HDAC11 (Histone deacetylase 11), Homo sapiens [Q96DB2]

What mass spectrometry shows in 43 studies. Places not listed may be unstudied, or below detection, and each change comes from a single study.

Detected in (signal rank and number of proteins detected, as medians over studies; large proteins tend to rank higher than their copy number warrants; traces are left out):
perirhinal cortex; no. 1100 of 4900 (1 study)
white matter; no. 920 of 3100 (4 studies, 480 to 1200)
substantia nigra; no. 1300 of 5200 (1 study)
brainstem; no. 1200 of 4000 (1 study)
sperm; no. 1200 of 4000 (7 studies, 700 to 2400)
entorhinal cortex; no. 1600 of 4800 (1 study)
cerebral cortex; no. 1800 of 5500 (4 studies, 1600 to 3100)
sensorimotor cortex; no. 1500 of 3200 (1 study)
CA1 region of hippocampus; no. 2000 of 5300 (1 study)
brain; no. 2100 of 4900 (4 studies, 1300 to 4000)
hippocampus; no. 2000 of 4200 (3 studies, 1900 to 2400)
middle temporal gyrus; no. 1900 of 3200 (1 study)
premotor cortex; no. 2200 of 3700 (1 study)
prefrontal cortex; no. 3400 of 8500 (1 study)
olfactory bulb; no. 2300 of 3300 (1 study)
cerebellum; no. 2600 of 3800 (1 study)
temporal cortex; no. 3100 of 4800 (2 studies, 2700 to 3500)
kidney; no. 3900 of 6400 (1 study)

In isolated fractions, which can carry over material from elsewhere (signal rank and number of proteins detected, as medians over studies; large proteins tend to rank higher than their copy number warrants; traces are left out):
hippocampus, lysis buffer extract; no. 320 of 4300 (1 study)
brain white matter, myelin; no. 350 of 4600 (1 study)
cingulate gyrus, sarkosyl-insoluble fraction; no. 300 of 1100 (1 study)
hippocampus, RIPA buffer extract; no. 750 of 4200 (1 study)
spinal cord, synaptoneurosomes; no. 1400 of 5500 (1 study)

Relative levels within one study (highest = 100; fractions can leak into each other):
SK-BR-3 cells 100, MCF7 cells 83, LCC2 cells 51, HCC70 cells 43, down to BT-549 cells 24
HCC1419 cells 100, MCF7 cells 49, T47D cells 44, HCC1143 cells 27, down to CAL-51 cells 15
HCC2157 cells 100, SUM185PE cells 79, MDA-MB-453 cells 63, MDA-MB-231 cells 57, down to MDA-MB-468 cells 45

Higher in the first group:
extracellular vesicles isolated from human amniotic fluid | term vs second trimester gestation | 2.1-fold (n=6)
human LNCaP cells grown in charcoal-stripped serum medium | 10 nM R1881 vs ethanol vehicle | 1.6-fold (n=3)

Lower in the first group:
human A549 cells | influenza A virus infection (18 h) vs mock | quantified only in mock (n=3)
human iPSC-derived (KOLF2.1J) neurons differentiated for 21 days | H1N1 (MOI 5, 48 h) vs mock infection | quantified only in mock 48 h (n=3)
human MCF7 breast cancer cells | long-term estrogen-deprived (LTED) vs parental, both serum-starved and unstimulated | quantified only in parental 0 min (n=3)
human induced pluripotent stem cell-derived retinal pigment epithelium monolayers | 12 h after enzymatic dissociation vs undissociated monolayer | 1.3-fold (n=3)
human induced pluripotent stem cell-derived retinal pigment epithelium monolayers | 48 h after enzymatic dissociation vs undissociated monolayer | 1.4-fold (n=3)
in vitro differentiated human SGBS adipocytes | 10 µM TBBPA vs DMSO (8 days) | 2.8-fold (n=4)
laser-microdissected formalin-fixed post-mortem human brain tissue | MS chronic inactive lesion vs control white matter | 20-fold (n=3)
laser-microdissected formalin-fixed post-mortem human brain tissue | MS chronic inactive lesion vs MS periplaque white matter | 15-fold (n=3)

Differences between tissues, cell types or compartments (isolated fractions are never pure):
cortical brain tissue of healthy adult humans | isolated cerebral vessels vs bulk cortical tissue | 5.3-fold lower (n=4)
laser-microdissected formalin-fixed post-mortem human brain tissue | white matter vs cortex in control brain | 9.1-fold higher (n=3)